**ARF3 (peptidylprolyl isomerase), Macaca mulatta [A0A1D5R410]**

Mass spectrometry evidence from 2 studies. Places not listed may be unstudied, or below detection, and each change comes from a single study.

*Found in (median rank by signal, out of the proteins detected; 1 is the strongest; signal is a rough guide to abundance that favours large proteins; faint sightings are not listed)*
- pancreas: #95 of 5300 (1 study)
- dorsolateral prefrontal cortex: #110 of 1100 (1 study)
- stomach: #700 of 6600 (1 study)
- liver: #880 of 4900 (1 study)
- pituitary gland: #1200 of 7200 (1 study)
- cecum: #1700 of 6500 (1 study)
- adrenal gland: #2000 of 7100 (1 study)
- fallopian tube: #2000 of 6400 (1 study)
- ileocecum: #2100 of 5300 (1 study)
- thyroid gland: #2200 of 5000 (1 study)
- kidney: #2500 of 5900 (1 study)
- skin of back: #3200 of 5300 (1 study)
- thymus: #4200 of 6800 (1 study)